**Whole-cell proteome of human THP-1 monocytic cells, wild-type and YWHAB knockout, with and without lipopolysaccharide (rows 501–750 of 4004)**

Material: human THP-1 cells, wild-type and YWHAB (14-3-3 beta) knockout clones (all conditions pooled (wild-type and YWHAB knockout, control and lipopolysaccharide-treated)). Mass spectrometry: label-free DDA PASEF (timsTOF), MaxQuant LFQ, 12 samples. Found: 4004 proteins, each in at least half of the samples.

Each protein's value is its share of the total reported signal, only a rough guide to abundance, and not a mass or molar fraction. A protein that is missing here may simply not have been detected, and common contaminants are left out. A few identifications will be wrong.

• 26S proteasome regulatory subunit 6A (PSMC3)  400 ppm
• Prohibitin 1 (PHB1)  400 ppm
• SAP domain-containing ribonucleoprotein (SARNP)  400 ppm
• F-actin-capping protein subunit beta (CAPZB)  400 ppm
• Dipeptidyl peptidase 3 (DPP3)  400 ppm
• Hsp90 co-chaperone Cdc37 (CDC37)  400 ppm
• Eukaryotic translation initiation factor 6 (EIF6)  400 ppm
• Aminopeptidase B (RNPEP)  400 ppm
• RNA-binding protein 14 (RBM14)  400 ppm
• Aspartate--tRNA ligase, cytoplasmic (DARS1)  400 ppm
• Enoyl-CoA hydratase, mitochondrial (ECHS1)  400 ppm
• Cytochrome c oxidase subunit 7A2, mitochondrial (COX7A2)  400 ppm
• NHP2-like protein 1 (SNU13)  400 ppm
• Heterochromatin protein 1-binding protein 3 (HP1BP3)  390 ppm
• HLA class I histocompatibility antigen, A alpha chain (HLA-A)  390 ppm
• Myotrophin (MTPN)  390 ppm
• Coatomer subunit alpha (COPA)  390 ppm
• Insulin-like growth factor 2 mRNA-binding protein 1 (IGF2BP1)  390 ppm
• Microtubule-associated protein RP/EB family member 1 (MAPRE1)  390 ppm
• Serine/threonine-protein phosphatase 2A 65 kDa regulatory subunit A alpha isoform (PPP2R1A)  390 ppm
• Sodium/potassium-transporting ATPase subunit alpha-1 (ATP1A1)  390 ppm
• Mitotic checkpoint protein BUB3 (BUB3)  390 ppm
• Heterogeneous nuclear ribonucleoprotein A0 (HNRNPA0)  390 ppm
• TAR DNA-binding protein 43 (TARDBP)  390 ppm
• Leucine--tRNA ligase, cytoplasmic (LARS1)  390 ppm
• DNA repair nuclease/redox regulator APEX1 (APEX1)  390 ppm
• Golgi apparatus protein 1 (GLG1)  390 ppm
• Acidic leucine-rich nuclear phosphoprotein 32 family member E (ANP32E)  380 ppm
• V-type proton ATPase catalytic subunit A (ATP6V1A)  380 ppm
• Proteasome activator complex subunit 2 (PSME2)  380 ppm
• DNA replication licensing factor MCM2 (MCM2)  380 ppm
• Ubiquitin carboxyl-terminal hydrolase 5 (USP5)  380 ppm
• Nuclear transport factor 2 (NUTF2)  380 ppm
• Sorting nexin-5 (SNX5)  380 ppm
• ATP synthase F(0) complex subunit g, mitochondrial (ATP5MG)  380 ppm
• ATP-dependent RNA helicase DDX39A (DDX39A)  380 ppm
• Nicotinate-nucleotide pyrophosphorylase [carboxylating] (QPRT)  380 ppm
• DNA replication licensing factor MCM5 (MCM5)  380 ppm
• Lamina-associated polypeptide 2, isoform alpha (TMPO)  380 ppm
• Serine/threonine-protein kinase PAK 2 (PAK2)  370 ppm
• Chromodomain-helicase-DNA-binding protein 4 (CHD4)  370 ppm
• Proteasome activator complex subunit 3 (PSME3)  370 ppm
• Large ribosomal subunit protein uL29 (RPL35)  370 ppm
• Rho guanine nucleotide exchange factor 2 (ARHGEF2)  370 ppm
• Cullin-associated NEDD8-dissociated protein 1 (CAND1)  370 ppm
• Heterogeneous nuclear ribonucleoprotein A/B (HNRNPAB)  370 ppm
• Protein RCC2 (RCC2)  370 ppm
• Alanine--tRNA ligase, cytoplasmic (AARS1)  370 ppm
• Adenine phosphoribosyltransferase (APRT)  370 ppm
• Inosine-5'-monophosphate dehydrogenase 2 (IMPDH2)  370 ppm
• DAZ-associated protein 1 (DAZAP1)  370 ppm
• Trifunctional enzyme subunit beta, mitochondrial (HADHB)  370 ppm
• Single-stranded DNA-binding protein, mitochondrial (SSBP1)  370 ppm
• Histone H2A type 1-C (H2AC6)  370 ppm
• Splicing factor 3B subunit 2 (SF3B2)  360 ppm
• Vesicle-associated membrane protein 8 (VAMP8)  360 ppm
• DNA topoisomerase 1 (TOP1)  360 ppm
• Protein SGT1 homolog (SUGT1)  360 ppm
• Isoleucine--tRNA ligase, cytoplasmic (IARS1)  360 ppm
• Argininosuccinate synthase (ASS1)  360 ppm
• Importin subunit alpha-1 (KPNA2)  360 ppm
• Beta-galactosidase (GLB1)  360 ppm
• Muscleblind-like protein 1 (MBNL1)  360 ppm
• Structural maintenance of chromosomes protein 1A (SMC1A)  360 ppm
• Phenylalanine--tRNA ligase alpha subunit (FARSA)  360 ppm
• Eukaryotic translation initiation factor 3 subunit I (EIF3I)  360 ppm
• Secretory carrier-associated membrane protein 3 (SCAMP3)  360 ppm
• Copine-1 (CPNE1)  360 ppm
• Heat shock 70 kDa protein 6 (HSPA6/HSPA7)  360 ppm, seen in 10 of 12
• Neutrophil elastase (ELANE)  360 ppm
• WD repeat-containing protein 87 (WDR87)  350 ppm, seen in 11 of 12
• Tripeptidyl-peptidase 1 (TPP1)  350 ppm
• Polyadenylate-binding protein 2 (PABPN1)  350 ppm
• ATP synthase F(0) complex subunit e, mitochondrial (ATP5ME)  350 ppm
• Mitochondrial import receptor subunit TOM20 homolog (TOMM20)  350 ppm
• ATP synthase peripheral stalk subunit b, mitochondrial (ATP5PB)  350 ppm
• Large ribosomal subunit protein uL2 (RPL8)  350 ppm
• Replication protein A 14 kDa subunit (RPA3)  350 ppm
• NAD(P) transhydrogenase, mitochondrial (NNT)  350 ppm
• SUMO-activating enzyme subunit 2 (UBA2)  350 ppm
• Polyadenylate-binding protein 4 (PABPC4)  350 ppm
• Peroxiredoxin-4 (PRDX4)  350 ppm
• CWF19-like protein 1 (CWF19L1)  340 ppm
• Synaptic vesicle membrane protein VAT-1 homolog (VAT1)  340 ppm
• Very-long-chain enoyl-CoA reductase (TECR)  340 ppm
• DnaJ homolog subfamily A member 1 (DNAJA1)  340 ppm
• Ubiquitin-conjugating enzyme E2 variant 2 (UBE2V2)  340 ppm
• Small nuclear ribonucleoprotein Sm D1 (SNRPD1)  340 ppm
• Splicing factor 3B subunit 3 (SF3B3)  340 ppm
• 26S proteasome regulatory subunit 7 (PSMC2)  340 ppm
• Heat shock protein 75 kDa, mitochondrial (TRAP1)  340 ppm
• COP9 signalosome complex subunit 3 (COPS3)  340 ppm
• Apoptosis-inducing factor 1, mitochondrial (AIFM1)  340 ppm
• Cleavage and polyadenylation specificity factor subunit 5 (NUDT21)  340 ppm
• 116 kDa U5 small nuclear ribonucleoprotein component (EFTUD2)  340 ppm
• PDZ and LIM domain protein 1 (PDLIM1)  340 ppm
• Sarcoplasmic/endoplasmic reticulum calcium ATPase 2 (ATP2A2)  340 ppm
• NPC intracellular cholesterol transporter 2 (NPC2)  340 ppm
• Protein transport protein Sec23B (SEC23B)  340 ppm
• Thioredoxin-like protein 1 (TXNL1)  340 ppm
• Guanine nucleotide-binding protein G(I)/G(S)/G(T) subunit beta-2 (GNB2)  340 ppm
• Histone acetyltransferase type B catalytic subunit (HAT1)  340 ppm
• Histone H3.3 (H3-3A)  340 ppm
• Splicing factor 3A subunit 3 (SF3A3)  340 ppm
• HLA class I histocompatibility antigen, C alpha chain (HLA-C)  340 ppm
• U5 small nuclear ribonucleoprotein 200 kDa helicase (SNRNP200)  330 ppm
• ATP-dependent RNA helicase SUPV3L1, mitochondrial (SUPV3L1)  330 ppm
• RNA-binding protein Raly (RALY)  330 ppm
• Annexin A2 (ANXA2/ANXA2P2)  330 ppm
• Acyl carrier protein, mitochondrial (NDUFAB1)  330 ppm
• Isocitrate dehydrogenase [NADP] cytoplasmic (IDH1)  330 ppm
• Thioredoxin domain-containing protein 5 (TXNDC5)  330 ppm
• Nucleobindin-1 (NUCB1)  330 ppm
• Acidic leucine-rich nuclear phosphoprotein 32 family member B (ANP32B)  330 ppm
• 14 kDa phosphohistidine phosphatase (PHPT1)  330 ppm
• Elongation factor 1-alpha 2 (EEF1A2)  330 ppm, seen in 11 of 12
• Large ribosomal subunit protein eL38 (RPL38)  330 ppm
• Histone deacetylase 2 (HDAC2)  330 ppm
• Succinate dehydrogenase [ubiquinone] flavoprotein subunit, mitochondrial (SDHA)  330 ppm
• Hematopoietic lineage cell-specific protein (HCLS1)  330 ppm
• V-type proton ATPase subunit B, brain isoform (ATP6V1B2)  330 ppm
• Proteasome subunit beta type-1 (PSMB1)  330 ppm
• Vacuolar protein sorting-associated protein 35 (VPS35)  320 ppm
• 26S proteasome non-ATPase regulatory subunit 2 (PSMD2)  320 ppm
• Cell cycle and apoptosis regulator protein 2 (CCAR2)  320 ppm
• Fascin (FSCN1)  320 ppm
• Asparagine--tRNA ligase, cytoplasmic (NARS1)  320 ppm
• Importin-9 (IPO9)  320 ppm
• Endothelial differentiation-related factor 1 (EDF1)  320 ppm
• Eukaryotic translation initiation factor 4 gamma 1 (EIF4G1)  320 ppm
• Prefoldin subunit 6 (PFDN6)  320 ppm
• THO complex subunit 2 (THOC2)  320 ppm
• Prefoldin subunit 1 (PFDN1)  320 ppm
• Tyrosine-protein phosphatase non-receptor type 6 (PTPN6)  320 ppm
• D-3-phosphoglycerate dehydrogenase (PHGDH)  320 ppm
• Myosin regulatory light chain 12A (MYL12A/MYL12B)  310 ppm
• Aconitate hydratase, mitochondrial (ACO2)  310 ppm
• Metastasis-associated protein MTA2 (MTA2)  310 ppm
• RNA-binding protein 8A (RBM8A)  310 ppm
• Ribose-phosphate pyrophosphokinase 1 (PRPS1)  310 ppm
• Protein CREG1 (CREG1)  310 ppm
• Fatty acid-binding protein 5 (FABP5)  310 ppm
• DNA damage-binding protein 1 (DDB1)  310 ppm
• Chromobox protein homolog 5 (CBX5)  310 ppm
• Isocitrate dehydrogenase [NAD] subunit beta, mitochondrial (IDH3B)  310 ppm
• Serine/arginine-rich splicing factor 11 (SRSF11)  310 ppm
• Alpha-soluble NSF attachment protein (NAPA)  310 ppm
• Cytochrome c (CYCS)  310 ppm
• Endoplasmic reticulum resident protein 44 (ERP44)  310 ppm
• C-1-tetrahydrofolate synthase, cytoplasmic (MTHFD1)  310 ppm
• Serglycin (SRGN)  310 ppm
• Zyxin (ZYX)  310 ppm
• Serine/arginine-rich splicing factor 10 (SRSF10)  310 ppm
• 1,4-alpha-glucan-branching enzyme (GBE1)  310 ppm
• Glutathione reductase, mitochondrial (GSR)  310 ppm
• Ribonucleoside-diphosphate reductase large subunit (RRM1)  310 ppm
• Aminoacyl tRNA synthase complex-interacting multifunctional protein 1 (AIMP1)  310 ppm
• Flap endonuclease 1 (FEN1)  310 ppm
• Small ribosomal subunit protein uS19 (RPS15)  310 ppm
• Cytochrome c oxidase subunit 6C (COX6C)  310 ppm
• Eukaryotic translation initiation factor 3 subunit K (EIF3K)  310 ppm
• 3'(2'),5'-bisphosphate nucleotidase 1 (BPNT1)  310 ppm
• Large ribosomal subunit protein eL42 (RPL36A)  310 ppm
• Ribosomal protein uL30-like (RPL7L1)  310 ppm
• Programmed cell death protein 5 (PDCD5)  310 ppm
• ATP-dependent RNA helicase DDX19A (DDX19A)  310 ppm
• Mitochondrial import receptor subunit TOM22 homolog (TOMM22)  310 ppm
• Stomatin-like protein 2, mitochondrial (STOML2)  300 ppm
• E3 ubiquitin-protein ligase RBX1 (RBX1)  300 ppm
• ADP/ATP translocase 3 (SLC25A6)  300 ppm
• E1A-binding protein p400 (EP400)  300 ppm, seen in 11 of 12
• GMP synthase [glutamine-hydrolyzing] (GMPS)  300 ppm
• Coatomer subunit zeta-1 (COPZ1)  300 ppm
• Puromycin-sensitive aminopeptidase (NPEPPS)  300 ppm
• Stimulator of interferon genes protein (STING1)  300 ppm
• UDP-glucose:glycoprotein glucosyltransferase 1 (UGGT1)  300 ppm
• NADH-ubiquinone oxidoreductase 75 kDa subunit, mitochondrial (NDUFS1)  300 ppm
• Mitochondrial import inner membrane translocase subunit Tim13 (TIMM13)  300 ppm
• Aminoacyl tRNA synthase complex-interacting multifunctional protein 2 (AIMP2)  300 ppm
• 26S proteasome regulatory subunit 4 (PSMC1)  300 ppm
• Tryptophan--tRNA ligase, cytoplasmic (WARS1)  300 ppm
• rRNA 2'-O-methyltransferase fibrillarin (FBL)  300 ppm
• Activator of 90 kDa heat shock protein ATPase homolog 1 (AHSA1)  300 ppm
• Leukosialin (SPN)  300 ppm, seen in 11 of 12
• Tumor protein D54 (TPD52L2)  300 ppm
• Ribonuclease T2 (RNASET2)  300 ppm
• Basigin (BSG)  300 ppm
• U6 snRNA-associated Sm-like protein LSm3 (LSM3)  300 ppm
• Large ribosomal subunit protein eL31 (RPL31)  300 ppm
• Proteasome activator complex subunit 1 (PSME1)  290 ppm
• Protein S100-A6 (S100A6)  290 ppm
• Non-selective voltage-gated ion channel VDAC3 (VDAC3)  290 ppm
• Ubiquitin-like protein NEDD8 (NEDD8)  290 ppm
• Proteasome subunit beta type-3 (PSMB3)  290 ppm
• 26S proteasome regulatory subunit 10B (PSMC6)  290 ppm
• Eukaryotic translation initiation factor 2 subunit 2 (EIF2S2)  290 ppm
• Splicing factor 3B subunit 1 (SF3B1)  290 ppm
• Bcl-2-associated transcription factor 1 (BCLAF1)  290 ppm
• Zinc finger RNA-binding protein (ZFR)  290 ppm
• 26S proteasome non-ATPase regulatory subunit 11 (PSMD11)  290 ppm
• Ataxin-2-like protein (ATXN2L)  290 ppm
• Glutamate dehydrogenase 1, mitochondrial (GLUD1)  290 ppm
• Cytochrome c oxidase subunit 4 isoform 1, mitochondrial (COX4I1)  290 ppm
• Vesicle-fusing ATPase (NSF)  290 ppm
• Selenide, water dikinase 1 (SEPHS1)  290 ppm
• Elongin-C (ELOC)  290 ppm
• V-type proton ATPase subunit G 1 (ATP6V1G1)  290 ppm
• Protein DEK (DEK)  290 ppm
• Prosaposin (PSAP)  290 ppm
• LIM and SH3 domain protein 1 (LASP1)  290 ppm
• Dipeptidyl peptidase 1 (CTSC)  290 ppm
• Programmed cell death protein 4 (PDCD4)  280 ppm
• Coronin-1B (CORO1B)  280 ppm
• Eukaryotic translation initiation factor 3 subunit M (EIF3M)  280 ppm
• Eukaryotic translation initiation factor 3 subunit D (EIF3D)  280 ppm
• Nipped-B-like protein (NIPBL)  280 ppm
• Thioredoxin reductase 1, cytoplasmic (TXNRD1)  280 ppm
• Hydroxyacyl-coenzyme A dehydrogenase, mitochondrial (HADH)  280 ppm
• ATP synthase peripheral stalk subunit F6, mitochondrial (ATP5PF)  280 ppm
• Vesicle-associated membrane protein-associated protein A (VAPA)  280 ppm
• Histone H1.2 (H1-2)  280 ppm, seen in 11 of 12
• Eukaryotic translation initiation factor 3 subunit J (EIF3J)  280 ppm
• Tropomodulin-3 (TMOD3)  280 ppm
• Eukaryotic translation initiation factor 4E (EIF4E)  280 ppm
• Vasodilator-stimulated phosphoprotein (VASP)  280 ppm
• Translocon-associated protein subunit delta (SSR4)  280 ppm
• Electron transfer flavoprotein subunit alpha, mitochondrial (ETFA)  280 ppm
• Large ribosomal subunit protein bL12m (MRPL12)  280 ppm
• ATP synthase F(1) complex subunit epsilon, mitochondrial (ATP5F1E)  280 ppm
• 2,4-dienoyl-CoA reductase [(3E)-enoyl-CoA-producing], mitochondrial (DECR1)  280 ppm
• SUMO-activating enzyme subunit 1 (SAE1)  280 ppm
• Glutathione peroxidase 1 (GPX1)  280 ppm
• L-xylulose reductase (DCXR)  280 ppm
• 6-phosphogluconolactonase (PGLS)  270 ppm
• Proteasome subunit beta type-8 (PSMB8)  270 ppm
• Methionine--tRNA ligase, cytoplasmic (MARS1)  270 ppm
• Serpin H1 (SERPINH1)  270 ppm
• ATP-dependent RNA helicase DHX15 (DHX15)  270 ppm
• Small glutamine-rich tetratricopeptide repeat-containing protein alpha (SGTA)  270 ppm
• MICOS complex subunit MIC60 (IMMT)  270 ppm
• Pyruvate dehydrogenase E1 component subunit beta, mitochondrial (PDHB)  270 ppm
• Delta-1-pyrroline-5-carboxylate synthase (ALDH18A1)  270 ppm
• Phenylalanine--tRNA ligase beta subunit (FARSB)  270 ppm
• Peptidyl-prolyl cis-trans isomerase FKBP4 (FKBP4)  270 ppm
• Double-stranded RNA-specific adenosine deaminase (ADAR)  270 ppm
• Histone-lysine N-methyltransferase SETDB1 (SETDB1)  270 ppm
• Glutamine--tRNA ligase (QARS1)  270 ppm
• U6 snRNA-associated Sm-like protein LSm2 (LSM2)  270 ppm
• COP9 signalosome complex subunit 8 (COPS8)  270 ppm
• Proteasomal ubiquitin receptor ADRM1 (ADRM1)  270 ppm